RPL34 (Large ribosomal subunit protein eL34) in Felis catus [A0ABI7XZ49]

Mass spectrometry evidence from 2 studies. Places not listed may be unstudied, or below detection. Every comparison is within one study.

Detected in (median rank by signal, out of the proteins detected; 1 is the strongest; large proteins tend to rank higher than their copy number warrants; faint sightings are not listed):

- renal medulla	no. 980 of 2400 (1 study)
- renal cortex	no. 1200 of 2600 (1 study)
- skeletal muscle	no. 1200 of 2100 (1 study)